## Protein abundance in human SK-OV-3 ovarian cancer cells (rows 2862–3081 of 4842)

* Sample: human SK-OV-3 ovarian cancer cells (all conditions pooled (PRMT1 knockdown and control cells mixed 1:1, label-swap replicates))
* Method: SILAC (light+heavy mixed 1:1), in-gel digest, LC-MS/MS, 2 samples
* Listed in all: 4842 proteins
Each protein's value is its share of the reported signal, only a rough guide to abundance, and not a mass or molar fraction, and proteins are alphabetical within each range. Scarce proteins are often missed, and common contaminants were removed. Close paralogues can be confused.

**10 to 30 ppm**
* ABCB7, Iron-sulfur clusters transporter ABCB7, mitochondrial
* ACADM, Medium-chain specific acyl-CoA dehydrogenase, mitochondrial
* ACAP2, Arf-GAP with coiled-coil, ANK repeat and PH domain-containing protein 2
* ADA, Adenosine deaminase
* AGPAT5, 1-acyl-sn-glycerol-3-phosphate acyltransferase epsilon
* AKT1S1, Proline-rich AKT1 substrate 1
* ALG1, Chitobiosyldiphosphodolichol beta-mannosyltransferase
* ALG2, Alpha-1,3/1,6-mannosyltransferase ALG2
* ARHGEF7, Rho guanine nucleotide exchange factor 7
* ARL2, ADP-ribosylation factor-like protein 2
* ARMC8, Armadillo repeat-containing protein 8
* ARMC9, LisH domain-containing protein ARMC9
* ASCC1, Activating signal cointegrator 1 complex subunit 1
* ASH2L, Set1/Ash2 histone methyltransferase complex subunit ASH2
* ATL2, Atlastin-2
* ATP2C1, Calcium-transporting ATPase type 2C member 1
* ATP6V1G1, V-type proton ATPase subunit G 1
* ATP6V1H, V-type proton ATPase subunit H
* BABAM1, BRISC and BRCA1-A complex member 1
* BCL2L1, Bcl-2-like protein 1
* BCL2L13, Bcl-2-like protein 13
* BRD4, Bromodomain-containing protein 4
* C1D, Nuclear nucleic acid-binding protein C1D
* CA12, Carbonic anhydrase 12
* CAPN7, Calpain-7
* CASP8, Caspase-8
* CCDC25, Coiled-coil domain-containing protein 25
* CCS, Copper chaperone for superoxide dismutase
* CD276, CD276 antigen
* CD99, CD99 antigen
* CENPB, Major centromere autoantigen B
* CERS6, Ceramide synthase 6
* CFAP47, Cilia- and flagella-associated protein 47
* CHMP2B, Charged multivesicular body protein 2b
* COG1, Conserved oligomeric Golgi complex subunit 1
* COG2, Conserved oligomeric Golgi complex subunit 2
* COL4A2, Collagen alpha-2(IV) chain
* COX20, Cytochrome c oxidase assembly protein COX20, mitochondrial
* CRABP1, Cellular retinoic acid-binding protein 1
* CREBBP, CREB-binding protein
* CRLF3, Cytokine receptor-like factor 3
* CRNKL1, Crooked neck-like protein 1
* CST3, Cystatin-C
* CSTF2, Cleavage stimulation factor subunit 2
* CYB5R1, NADH-cytochrome b5 reductase 1
* DBT, Lipoamide acyltransferase component of branched-chain alpha-keto acid dehydrogenase complex, mitochondrial
* DCAF13, DDB1- and CUL4-associated factor 13
* DCDC2, Doublecortin domain-containing protein 2
* DDX41, Probable ATP-dependent RNA helicase DDX41
* DIMT1, Dimethyladenosine transferase
* DNAJB12, DnaJ homolog subfamily B member 12
* DNAJC19, Mitochondrial import inner membrane translocase subunit TIM14
* ELOVL5, Very long chain fatty acid elongase 5
* EMC3, ER membrane protein complex subunit 3
* ERBIN, Erbin
* ERG28, Ergosterol biosynthetic protein 28 homolog
* ERLIN1, Erlin-1
* F11R, Junctional adhesion molecule A
* FASTKD2, FAST kinase domain-containing protein 2, mitochondrial
* FHL3, Four and a half LIM domains protein 3
* FNTA, Protein farnesyltransferase/geranylgeranyltransferase type-1 subunit alpha
* GALNT1, Polypeptide N-acetylgalactosaminyltransferase 1
* GLB1, Beta-galactosidase
* GNG5, Guanine nucleotide-binding protein G(I)/G(S)/G(O) subunit gamma-5
* GNL3L, Guanine nucleotide-binding protein-like 3-like protein
* GOLPH3, Golgi phosphoprotein 3
* GPKOW, G-patch domain and KOW motifs-containing protein
* GPN1, GPN-loop GTPase 1
* HERC5, E3 ISG15--protein ligase HERC5
* HGH1, Protein HGH1 homolog
* HIGD1A, HIG1 domain family member 1A, mitochondrial
* HRAS, GTPase HRas
* HS1BP3, HCLS1-binding protein 3
* HSF1, Heat shock factor protein 1
* ID1, DNA-binding protein inhibitor ID-1
* IMPDH1, Inosine-5'-monophosphate dehydrogenase 1
* INPP5F, Phosphatidylinositide phosphatase SAC2
* IRF2BP1, Interferon regulatory factor 2-binding protein 1
* IRF3, Interferon regulatory factor 3
* ITCH, E3 ubiquitin-protein ligase Itchy homolog
* ITGB3, Integrin beta-3
* ITPR2, Inositol 1,4,5-trisphosphate-gated calcium channel ITPR2
* ITSN1, Intersectin-1
* KBTBD11, Kelch repeat and BTB domain-containing protein 11
* KDSR, 3-ketodihydrosphingosine reductase
* KIF1B, Kinesin-like protein KIF1B
* KIF2C, Kinesin-like protein KIF2C
* KIF3B, Kinesin-like protein KIF3B
* KYAT3, Kynurenine--oxoglutarate transaminase 3
* LAMTOR2, Ragulator complex protein LAMTOR2
* LLGL1, Lethal(2) giant larvae protein homolog 1
* LRRC40, Leucine-rich repeat-containing protein 40
* LRRC57, Leucine-rich repeat-containing protein 57
* LSM1, U6 snRNA-associated Sm-like protein LSm1
* LZIC, Protein LZIC
* MAN1B1, Endoplasmic reticulum mannosyl-oligosaccharide 1,2-alpha-mannosidase
* MAN2A1, Alpha-mannosidase 2
* MAP4K5, Mitogen-activated protein kinase kinase kinase kinase 5
* MAPKAP1, Target of rapamycin complex 2 subunit MAPKAP1
* MAPKAPK3, MAP kinase-activated protein kinase 3
* MARCHF5, E3 ubiquitin-protein ligase MARCHF5
* MBD3, Methyl-CpG-binding domain protein 3
* MDN1, Midasin
* MED16, Mediator of RNA polymerase II transcription subunit 16
* MED18, Mediator of RNA polymerase II transcription subunit 18
* MFSD10, Major facilitator superfamily domain-containing protein 10
* MGMT, Methylated-DNA--protein-cysteine methyltransferase
* MICOS10, MICOS complex subunit MIC10
* MORF4L2, Mortality factor 4-like protein 2
* MPP1, 55 kDa erythrocyte membrane protein
* MPZL1, Myelin protein zero-like protein 1
* MRPL20, Large ribosomal subunit protein bL20m
* MRPL28, Large ribosomal subunit protein bL28m
* MRPL38, Large ribosomal subunit protein mL38
* MRPL45, Large ribosomal subunit protein mL45
* MRPL58, Large ribosomal subunit protein mL62
* MRPS35, Small ribosomal subunit protein mS35
* MRPS6, Small ribosomal subunit protein bS6m
* MSI2, RNA-binding protein Musashi homolog 2
* MTMR6, Phosphatidylinositol-3,5-bisphosphate 3-phosphatase MTMR6
* MVB12A, Multivesicular body subunit 12A
* MYLK, Myosin light chain kinase, smooth muscle
* NARS2, Asparaginyl-tRNA synthetase
* NDUFS7, NADH dehydrogenase [ubiquinone] iron-sulfur protein 7, mitochondrial
* NECAP2, Adaptin ear-binding coat-associated protein 2
* NHERF1, Na(+)/H(+) exchange regulatory cofactor NHE-RF1
* NHSL3, NHS-like protein 3
* NOL9, Polynucleotide 5'-hydroxyl-kinase NOL9
* NOP16, Nucleolar protein 16
* NRM, Nurim
* NSUN4, 5-cytosine rRNA methyltransferase NSUN4
* NUDT4, Diphosphoinositol polyphosphate phosphohydrolase 2
* NUMBL, Numb-like protein
* ORMDL3, ORM1-like protein 3
* OTUD4, OTU domain-containing protein 4
* OTULIN, Ubiquitin thioesterase otulin
* P3H2, Prolyl 3-hydroxylase 2
* PALM, Paralemmin-1
* PALS1, Protein PALS1
* PARD3, Partitioning defective 3 homolog
* PDIA5, Protein disulfide-isomerase A5
* PDK3, [Pyruvate dehydrogenase (acetyl-transferring)] kinase isozyme 3, mitochondrial
* PHF2, Lysine-specific demethylase PHF2
* PHIP, PH-interacting protein
* PHLDA1, Pleckstrin homology-like domain family A member 1
* PIGK, GPI-anchor transamidase
* PKN2, Serine/threonine-protein kinase N2
* PLEKHF2, Pleckstrin homology domain-containing family F member 2
* PLGRKT, Plasminogen receptor (KT)
* PLOD3, Multifunctional procollagen lysine hydroxylase and glycosyltransferase LH3
* POLD2, DNA polymerase delta subunit 2
* PON2, Serum paraoxonase/arylesterase 2
* PPIL3, Peptidyl-prolyl cis-trans isomerase-like 3
* PPP1R13L, RelA-associated inhibitor
* PPP6C, Serine/threonine-protein phosphatase 6 catalytic subunit
* PRRC2A, Protein PRRC2A
* PRXL2B, Prostamide/prostaglandin F synthase
* PTDSS1, Phosphatidylserine synthase 1
* PTRH1, Peptidyl-tRNA hydrolase
* QRICH1, Transcriptional regulator QRICH1
* RASA1, Ras GTPase-activating protein 1
* RAVER1, Ribonucleoprotein PTB-binding 1
* RBBP6, E3 ubiquitin-protein ligase RBBP6
* RBPMS, RNA-binding protein with multiple splicing
* RGL2, Ral guanine nucleotide dissociation stimulator-like 2
* RGS10, Regulator of G-protein signaling 10
* RIMOC1, RAB7A-interacting MON1-CCZ1 complex subunit 1
* RNF114, E3 ubiquitin-protein ligase RNF114
* RPF2, Ribosome production factor 2 homolog
* RPL7L1, Ribosomal protein uL30-like
* RPTOR, Regulatory-associated protein of mTOR
* RUFY1, RUN and FYVE domain-containing protein 1
* SBNO1, Protein strawberry notch homolog 1
* SC5D, Lathosterol oxidase
* SCRN2, Secernin-2
* SDC2, Syndecan-2
* SEC24A, Protein transport protein Sec24A
* SELENOT, Thioredoxin reductase-like selenoprotein T
* SEPTIN6, Septin-6
* SF3B5, Splicing factor 3B subunit 5
* SIRT5, NAD-dependent protein deacylase sirtuin-5, mitochondrial
* SLC12A4/SLC12A6, Solute carrier family 12 member 4
* SLC25A4, ADP/ATP translocase 1
* SLC26A2, Sulfate transporter
* SLC7A1, High affinity cationic amino acid transporter 1
* SMAD4, Mothers against decapentaplegic homolog 4
* SMARCB1, SWI/SNF-related matrix-associated actin-dependent regulator of chromatin subfamily B member 1
* SMARCE1, SWI/SNF-related matrix-associated actin-dependent regulator of chromatin subfamily E member 1
* SMN1, Survival motor neuron protein
* SNF8, Vacuolar-sorting protein SNF8
* SPARC, SPARC
* SPATS2, Spermatogenesis-associated serine-rich protein 2
* STK4, Serine/threonine-protein kinase 4
* STRN4, Striatin-4
* STX10, Syntaxin-10
* SUPV3L1, ATP-dependent RNA helicase SUPV3L1, mitochondrial
* TACSTD2, Tumor-associated calcium signal transducer 2
* TASOR, Protein TASOR
* TIMM29, Mitochondrial import inner membrane translocase subunit Tim29
* TIMMDC1, Complex I assembly factor TIMMDC1, mitochondrial
* TIMP1, Metalloproteinase inhibitor 1
* TMEM11, Transmembrane protein 11, mitochondrial
* TMEM256, Transmembrane protein 256
* TRADD, Tumor necrosis factor receptor type 1-associated DEATH domain protein
* TRAPPC8, Trafficking protein particle complex subunit 8
* TSR1, Pre-rRNA-processing protein TSR1 homolog
* TYMS, Thymidylate synthase
* UFC1, Ubiquitin-fold modifier-conjugating enzyme 1
* UHRF1, E3 ubiquitin-protein ligase UHRF1
* VPS52, Vacuolar protein sorting-associated protein 52 homolog
* VTI1A, Vesicle transport through interaction with t-SNAREs homolog 1A
* WDR26, WD repeat-containing protein 26
* WDR33, pre-mRNA 3' end processing protein WDR33
* WDR45B, WD repeat domain phosphoinositide-interacting protein 3
* WIZ, Protein Wiz
* WNK1, Serine/threonine-protein kinase WNK1
* ZBTB8OS, Protein archease
* ZC3H11A, Zinc finger CCCH domain-containing protein 11A
* ZC3HAV1L, Zinc finger CCCH-type antiviral protein 1-like
* ZFP91, E3 ubiquitin-protein ligase ZFP91